Title: At1g13990 (AT4g27310/M4I22_120), Arabidopsis thaliana

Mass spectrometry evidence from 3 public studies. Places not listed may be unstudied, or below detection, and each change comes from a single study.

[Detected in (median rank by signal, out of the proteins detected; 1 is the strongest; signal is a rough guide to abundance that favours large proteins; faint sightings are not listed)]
- whole plant [rank 5900 of 10000 (1 study)]

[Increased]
- ciaf1-1 mutant vs wild type Col-0, in leaves of mature rosette of Arabidopsis thaliana: 1.3-fold (n=2)
- carbon starvation vs control with carbon, in atg5 knockout, in Arabidopsis thaliana plants: 8.5-fold (n=4)
- carbon starvation vs control with carbon, in atg7 knockout, in Arabidopsis thaliana plants: quantified only in atg7 carbon starvation (n=4)
- carbon starvation vs control with carbon, in atg8 nine-gene mutant, in Arabidopsis thaliana plants: 9.1-fold (n=4)